# Proteome of Escherichia coli strain Ec478 biofilms without biocide (rows 1–230 of 2308)

Whole-cell lysates were prepared from biofilms of E. coli strain Ec478, grown 72 h in tenfold-diluted tryptic soy broth and then kept 24 h at 20 °C in fresh medium without biocide. The strain is a parental reference in a study of how biofilms adapt to TMN, an amine disinfectant used in food processing.

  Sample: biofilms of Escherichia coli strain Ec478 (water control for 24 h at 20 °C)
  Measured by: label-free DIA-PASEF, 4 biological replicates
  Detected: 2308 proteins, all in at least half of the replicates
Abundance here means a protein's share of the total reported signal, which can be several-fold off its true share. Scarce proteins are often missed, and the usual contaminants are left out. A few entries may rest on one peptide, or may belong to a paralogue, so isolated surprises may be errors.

cspA (Cold shock protein CspA) [P0A9X9]: 1.5%; hupA (DNA-binding protein HU-alpha) [P0ACF0]: 1.2%; rpsP (Small ribosomal subunit protein bS16) [P0A7T3]: 1.1%; rplQ (Large ribosomal subunit protein bL17) [P0AG44]: 1.1%; rplF (Large ribosomal subunit protein uL6) [P0AG55]: 1%; tufA/tufB (Elongation factor Tu 1) [P0CE47]: 1%; rplL (Large ribosomal subunit protein bL12) [P0A7K2]: 0.97%; ompA (Outer membrane protein A) [P0A910]: 0.84%; osmY (Osmotically-inducible protein Y) [P0AFH8]: 0.83%; aspA (Aspartate ammonia-lyase) [P0AC38]: 0.82%; cspC (Cold shock-like protein CspC) [P0A9Y6]: 0.76%; cspE (Cold shock-like protein CspE) [P0A972]: 0.75%; rplC (Large ribosomal subunit protein uL3) [P60438]: 0.73%; eno (Enolase) [P0A6P9]: 0.73%; rplA (Large ribosomal subunit protein uL1) [P0A7L0]: 0.72%; pflB (Formate acetyltransferase 1) [P09373]: 0.71%; rpsI (Small ribosomal subunit protein uS9) [P0A7X3]: 0.7%; hns (DNA-binding protein H-NS) [P0ACF8]: 0.69%; gapA (Glyceraldehyde-3-phosphate dehydrogenase A) [P0A9B2]: 0.68%; fusA (Elongation factor G) [P0A6M8]: 0.68%; gadA (Glutamate decarboxylase alpha) [P69908]: 0.64%.
rplY (Large ribosomal subunit protein bL25) [P68919]: 0.63%; rplX (Large ribosomal subunit protein uL24) [P60624]: 0.6%; rpsR (Small ribosomal subunit protein bS18) [P0A7T7]: 0.58%; rpmD (Large ribosomal subunit protein uL30) [P0AG51]: 0.56%; aceA (Isocitrate lyase) [P0A9G6]: 0.55%; mdh (Malate dehydrogenase) [P61889]: 0.54%; rpsD (Small ribosomal subunit protein uS4) [P0A7V8]: 0.51%; pgk (Phosphoglycerate kinase) [P0A799]: 0.5%; rpsE (Small ribosomal subunit protein uS5) [P0A7W1]: 0.5%; adk (Adenylate kinase) [P69441]: 0.47%; groEL (Chaperonin GroEL) [P0A6F5]: 0.47%; frr (Ribosome-recycling factor) [P0A805]: 0.46%; atpD (ATP synthase subunit beta) [P0ABB4]: 0.45%; icd (Isocitrate dehydrogenase [NADP]) [P08200]: 0.43%; tig (Trigger factor) [P0A850]: 0.42%; rpsT (Small ribosomal subunit protein bS20) [P0A7U7]: 0.42%; rpsG (Small ribosomal subunit protein uS7) [P02359]: 0.42%; sra (Stationary-phase-induced ribosome-associated protein) [P68191]: 0.41%; rpsA (Small ribosomal subunit protein bS1) [P0AG67]: 0.41%; rplN (Large ribosomal subunit protein uL14) [P0ADY3]: 0.41%; rplE (Large ribosomal subunit protein uL5) [P62399]: 0.4%.
rplU (Large ribosomal subunit protein bL21) [P0AG48]: 0.4%; rpsB (Small ribosomal subunit protein uS2) [P0A7V0]: 0.38%; rplB (Large ribosomal subunit protein uL2) [P60422]: 0.38%; rplI (Large ribosomal subunit protein bL9) [P0A7R1]: 0.38%; tpx (Thiol peroxidase) [P0A862]: 0.38%; tsf (Elongation factor Ts) [P0A6P1]: 0.37%; rpsJ (Small ribosomal subunit protein uS10) [P0A7R5]: 0.37%; rplM (Large ribosomal subunit protein uL13) [P0AA10]: 0.37%; rpsF (Small ribosomal subunit protein bS6) [P02358]: 0.37%; gpmA (2,3-bisphosphoglycerate-dependent phosphoglycerate mutase) [P62707]: 0.36%; gadC (Glutamate/gamma-aminobutyrate antiporter) [P63235]: 0.36%; rpoB (DNA-directed RNA polymerase subunit beta) [P0A8V2]: 0.36%; rplK (Large ribosomal subunit protein uL11) [P0A7J7]: 0.35%; kbp (Potassium binding protein Kbp) [P0ADE6]: 0.35%; rplJ (Large ribosomal subunit protein uL10) [P0A7J3]: 0.35%; ihfB (Integration host factor subunit beta) [P0A6Y1]: 0.35%; ompC (Outer membrane porin C) [P06996]: 0.35%; yjbJ (UPF0337 protein YjbJ) [P68206]: 0.35%; fbaA (Fructose-bisphosphate aldolase class 2) [P0AB71]: 0.34%; ridA (2-iminobutanoate/2-iminopropanoate deaminase) [P0AF93]: 0.34%; skp (Chaperone protein Skp) [P0AEU7]: 0.34%.
galU (UTP--glucose-1-phosphate uridylyltransferase) [P0AEP3]: 0.34%; rpsU (Small ribosomal subunit protein bS21) [P68679]: 0.34%; purA (Adenylosuccinate synthetase) [P0A7D4]: 0.34%; atpA (ATP synthase subunit alpha) [P0ABB0]: 0.34%; rpsM (Small ribosomal subunit protein uS13) [P0A7S9]: 0.33%; yahO (Uncharacterized protein YahO) [P75694]: 0.32%; pnp (Polyribonucleotide nucleotidyltransferase) [P05055]: 0.32%; efp (Elongation factor P) [P0A6N4]: 0.31%; glyA (Serine hydroxymethyltransferase) [P0A825]: 0.31%; pykF (Pyruvate kinase I) [P0AD61]: 0.3%; rplD (Large ribosomal subunit protein uL4) [P60723]: 0.29%; trxA (Thioredoxin 1) [P0AA25]: 0.29%; adhE (Bifunctional aldehyde-alcohol dehydrogenase AdhE) [P0A9Q7]: 0.29%; mglB (D-galactose/methyl-galactoside binding periplasmic protein MglB) [P0AEE5]: 0.29%; rpsC (Small ribosomal subunit protein uS3) [P0A7V3]: 0.29%; ompX (Outer membrane protein X) [P0A917]: 0.29%; talB (Transaldolase B) [P0A870]: 0.28%; ihfA (Integration host factor subunit alpha) [P0A6X7]: 0.28%; aceE (Pyruvate dehydrogenase E1 component) [P0AFG8]: 0.28%; fkpA (FKBP-type peptidyl-prolyl cis-trans isomerase FkpA) [P45523]: 0.28%; rpmB (Large ribosomal subunit protein bL28) [P0A7M2]: 0.28%.
pfkA (ATP-dependent 6-phosphofructokinase isozyme 1) [P0A796]: 0.27%; wrbA (NAD(P)H dehydrogenase (quinone)) [P0A8G6]: 0.27%; rpmF (Large ribosomal subunit protein bL32) [P0A7N4]: 0.27%; dnaK (Chaperone protein DnaK) [P0A6Y8]: 0.26%; ycaC (Probable hydrolase YcaC) [P21367]: 0.26%; rpsH (Small ribosomal subunit protein uS8) [P0A7W7]: 0.26%; rpsK (Small ribosomal subunit protein uS11) [P0A7R9]: 0.26%; rplO (Large ribosomal subunit protein uL15) [P02413]: 0.26%; ygiW (Protein YgiW) [P0ADU5]: 0.25%; rplV (Large ribosomal subunit protein uL22) [P61175]: 0.25%; rpoC (DNA-directed RNA polymerase subunit beta') [P0A8T7]: 0.25%; elaB (Protein ElaB) [P0AEH5]: 0.25%; sucC (Succinate--CoA ligase [ADP-forming] subunit beta) [P0A836]: 0.25%; upp (Uracil phosphoribosyltransferase) [P0A8F0]: 0.24%; arcA (Aerobic respiration control protein ArcA) [P0A9Q1]: 0.24%; rplS (Large ribosomal subunit protein bL19) [P0A7K6]: 0.23%; ppa (Inorganic pyrophosphatase) [P0A7A9]: 0.23%; ahpC (Alkyl hydroperoxide reductase C) [P0AE08]: 0.22%; fklB (FKBP-type 22 kDa peptidyl-prolyl cis-trans isomerase) [P0A9L3]: 0.22%; purC (Phosphoribosylaminoimidazole-succinocarboxamide synthase) [P0A7D7]: 0.22%; uspF (Universal stress protein F) [P37903]: 0.22%.
deaD (ATP-dependent RNA helicase DeaD) [P0A9P6]: 0.21%; prs (Ribose-phosphate pyrophosphokinase) [P0A717]: 0.21%; accB (Biotin carboxyl carrier protein of acetyl-CoA carboxylase) [P0ABD8]: 0.21%; pckA (Phosphoenolpyruvate carboxykinase (ATP)) [P22259]: 0.21%; bipA (Large ribosomal subunit assembly factor BipA) [P0DTT0]: 0.21%; rpmA (Large ribosomal subunit protein bL27) [P0A7L8]: 0.21%; crr (PTS system glucose-specific EIIA component) [P69783]: 0.21%; astC (Succinylornithine transaminase) [P77581]: 0.2%; tpiA (Triosephosphate isomerase) [P0A858]: 0.2%; cspG (Cold shock-like protein CspG) [P0A978]: 0.2%; ptsI (Phosphoenolpyruvate-protein phosphotransferase) [P08839]: 0.2%; pepD (Cytosol non-specific dipeptidase) [P15288]: 0.2%; yaeH (UPF0325 protein YaeH) [P62768]: 0.2%; lpxA (Acyl-[acyl-carrier-protein]--UDP-N-acetylglucosamine O-acyltransferase) [P0A722]: 0.2%; yebF (Protein YebF) [P33219]: 0.2%; ndk (Nucleoside diphosphate kinase) [P0A763]: 0.19%; pta (Phosphate acetyltransferase) [P0A9M8]: 0.19%; aceF (Dihydrolipoyllysine-residue acetyltransferase component of pyruvate dehydrogenase complex) [P06959]: 0.18%; yqjD (Uncharacterized protein YqjD) [P64581]: 0.18%; cydA (Cytochrome bd-I ubiquinol oxidase subunit 1) [P0ABJ9]: 0.18%; sucB (Dihydrolipoyllysine-residue succinyltransferase component of 2-oxoglutarate dehydrogenase complex) [P0AFG6]: 0.18%.
gltI (Glutamate/aspartate import solute-binding protein) [P37902]: 0.18%; rho (Transcription termination factor Rho) [P0AG30]: 0.18%; cysK (Cysteine synthase A) [P0ABK5]: 0.18%; rpsL (Small ribosomal subunit protein uS12) [P0A7S3]: 0.18%; sucD (Succinate--CoA ligase [ADP-forming] subunit alpha) [P0AGE9]: 0.18%; thrS (Threonine--tRNA ligase) [P0A8M3]: 0.17%; nusG (Transcription termination/antitermination protein NusG) [P0AFG0]: 0.17%; fliC (Flagellin) [P04949]: 0.17%; rpmG (Large ribosomal subunit protein bL33) [P0A7N9]: 0.17%; hslU (ATP-dependent protease ATPase subunit HslU) [P0A6H5]: 0.17%; rpsN (Small ribosomal subunit protein uS14) [P0AG59]: 0.17%; yiaF (Uncharacterized protein YiaF) [P0ADK0]: 0.17%; infB (Translation initiation factor IF-2) [P0A705]: 0.17%; fabI (Enoyl-[acyl-carrier-protein] reductase [NADH] FabI) [P0AEK4]: 0.16%; oppA (Periplasmic oligopeptide-binding protein OppA) [P23843]: 0.16%; rpsO (Small ribosomal subunit protein uS15) [P0ADZ4]: 0.16%; sodA (Superoxide dismutase [Mn]) [P00448]: 0.16%; acpP (Acyl carrier protein) [P0A6A8]: 0.16%; carA (Carbamoyl phosphate synthase small chain) [P0A6F1]: 0.16%; deoB (Phosphopentomutase) [P0A6K6]: 0.16%; yajC (Sec translocon accessory complex subunit YajC) [P0ADZ7]: 0.16%.
rraA (Regulator of ribonuclease activity A) [P0A8R0]: 0.16%; gnd (6-phosphogluconate dehydrogenase, decarboxylating) [P00350]: 0.16%; gltA (Citrate synthase) [P0ABH7]: 0.15%; metK (S-adenosylmethionine synthase) [P0A817]: 0.15%; lpp (Major outer membrane lipoprotein Lpp) [P69776]: 0.15%; hflC (Modulator of FtsH protease HflC) [P0ABC3]: 0.15%; atpG (ATP synthase gamma chain) [P0ABA6]: 0.15%; asnS (Asparagine--tRNA ligase) [P0A8M0]: 0.15%; lysS (Lysine--tRNA ligase) [P0A8N3]: 0.15%; gpt (Xanthine-guanine phosphoribosyltransferase) [P0A9M5]: 0.14%; fabF (3-oxoacyl-[acyl-carrier-protein] synthase 2) [P0AAI5]: 0.14%; aspC (Aspartate aminotransferase) [P00509]: 0.14%; accC (Biotin carboxylase) [P24182]: 0.14%; sspA (Stringent starvation protein A) [P0ACA3]: 0.14%; tktA (Transketolase 1) [P27302]: 0.14%; lrp (Leucine-responsive regulatory protein) [P0ACJ0]: 0.14%; glnH (Glutamine-binding periplasmic protein) [P0AEQ3]: 0.14%; ompF (Outer membrane porin F) [P02931]: 0.14%; yhbY (RNA-binding protein YhbY) [P0AGK4]: 0.14%; grxC (Glutaredoxin 3) [P0AC62]: 0.14%; purD (Phosphoribosylamine--glycine ligase) [P15640]: 0.14%.
carB (Carbamoyl phosphate synthase large chain) [P00968]: 0.13%; ygaM (Uncharacterized protein YgaM) [P0ADQ7]: 0.13%; ompW (Outer membrane protein W) [P0A915]: 0.13%; guaB (Inosine-5'-monophosphate dehydrogenase) [P0ADG7]: 0.13%; purH (Bifunctional purine biosynthesis protein PurH) [P15639]: 0.13%; ftsH (ATP-dependent zinc metalloprotease FtsH) [P0AAI3]: 0.13%; ackA (Acetate kinase) [P0A6A3]: 0.13%; rraB (Regulator of ribonuclease activity B) [P0AF90]: 0.13%; kbl (2-amino-3-ketobutyrate coenzyme A ligase) [P0AB77]: 0.13%; grcA (Autonomous glycyl radical cofactor) [P68066]: 0.13%; gmhA (Phosphoheptose isomerase) [P63224]: 0.13%; fabB (3-oxoacyl-[acyl-carrier-protein] synthase 1) [P0A953]: 0.13%; sdhA (Succinate dehydrogenase flavoprotein subunit) [P0AC41]: 0.13%; rpoA (DNA-directed RNA polymerase subunit alpha) [P0A7Z4]: 0.13%; deoD (Purine nucleoside phosphorylase DeoD-type) [P0ABP8]: 0.13%; frdB (Fumarate reductase iron-sulfur subunit) [P0AC47]: 0.13%; rplR (Large ribosomal subunit protein uL18) [P0C018]: 0.12%; fruA (PTS system fructose-specific EIIB'BC component) [P20966]: 0.12%; dkgA (Methylglyoxal reductase DkgA) [Q46857]: 0.12%; lon (Lon protease) [P0A9M0]: 0.12%; yccU (Uncharacterized protein YccU) [P75874]: 0.12%.
ydgA (Protein YdgA) [P77804]: 0.12%; minD (Septum site-determining protein MinD) [P0AEZ3]: 0.12%; yfiF (Uncharacterized tRNA/rRNA methyltransferase YfiF) [P0AGJ5]: 0.12%; ribB (3,4-dihydroxy-2-butanone 4-phosphate synthase) [P0A7J0]: 0.12%; ydcL (Uncharacterized lipoprotein YdcL) [P64451]: 0.12%; pyrG (CTP synthase) [P0A7E5]: 0.12%; deoC (Deoxyribose-phosphate aldolase) [P0A6L0]: 0.12%; ssb (Single-stranded DNA-binding protein) [P0AGE0]: 0.12%; acnB (Aconitate hydratase B) [P36683]: 0.12%; rbsB (Ribose import binding protein RbsB) [P02925]: 0.12%; hldD (ADP-L-glycero-D-manno-heptose-6-epimerase) [P67910]: 0.12%; nusA (Transcription termination/antitermination protein NusA) [P0AFF6]: 0.12%; yajQ (Nucleotide-binding protein YajQ) [P0A8E7]: 0.11%; yeaG (Serine/threonine kinase YeaG) [P0ACY3]: 0.11%; ppnP (Pyrimidine/purine nucleoside phosphorylase) [P0C037]: 0.11%; nmpC (Putative outer membrane porin protein NmpC) [P21420]: 0.11%; hfq (RNA-binding protein Hfq) [P0A6X3]: 0.11%; kdsA (2-dehydro-3-deoxyphosphooctonate aldolase) [P0A715]: 0.11%; dacC (D-alanyl-D-alanine carboxypeptidase DacC) [P08506]: 0.11%; recA (Protein RecA) [P0A7G6]: 0.11%; pykA (Pyruvate kinase II) [P21599]: 0.11%.
tdh (L-threonine 3-dehydrogenase) [P07913]: 0.11%; yjdN (Protein YjdN) [P16681]: 0.11%; fabG (3-oxoacyl-[acyl-carrier-protein] reductase FabG) [P0AEK2]: 0.11%; cspI (Cold shock-like protein CspI) [P0A986]: 0.11%; argT (Lysine/arginine/ornithine-binding periplasmic protein) [P09551]: 0.11%; crl (Sigma factor-binding protein Crl) [P24251]: 0.11%; udp (Uridine phosphorylase) [P12758]: 0.11%; manX (PTS system mannose-specific EIIAB component) [P69797]: 0.11%; nfuA (Fe/S biogenesis protein NfuA) [P63020]: 0.11%; tcyJ (L-cystine-binding protein TcyJ) [P0AEM9]: 0.11%; luxS (S-ribosylhomocysteine lyase) [P45578]: 0.1%; dapA (4-hydroxy-tetrahydrodipicolinate synthase) [P0A6L2]: 0.1%; dcrB (Inner membrane lipoprotein DcrB) [P0AEE1]: 0.1%; nusB (Transcription antitermination protein NusB) [P0A780]: 0.1%; fldA (Flavodoxin 1) [P61949]: 0.1%; gabT (4-aminobutyrate aminotransferase GabT) [P22256]: 0.1%; chrR (Quinone reductase) [P0AGE6]: 0.1%; fruK (1-phosphofructokinase) [P0AEW9]: 0.1%; pgl (6-phosphogluconolactonase) [P52697]: 0.1%; glnB (Nitrogen regulatory protein P-II 1) [P0A9Z1]: 0.099%.

Cold shock proteins, HU-alpha, ribosomal proteins and elongation factor Tu lead the list. Aspartate ammonia-lyase (aspA) and isocitrate lyase rank high, suggesting use of amino acids and the glyoxylate shunt in the diluted broth.